**Hemoglobin subunit alpha-like protein (ROHU_017595), Labeo rohita [A0A498MPP4]**

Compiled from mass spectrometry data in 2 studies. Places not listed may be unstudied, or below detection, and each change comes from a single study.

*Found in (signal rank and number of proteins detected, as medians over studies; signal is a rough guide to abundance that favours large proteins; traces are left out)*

• kidney  no. 16 of 820 (1 study)
• kidney (Labeo rohita with Edwardsiella tarda)  no. 16 of 660 (1 study)
• intestine  no. 110 of 2000 (1 study)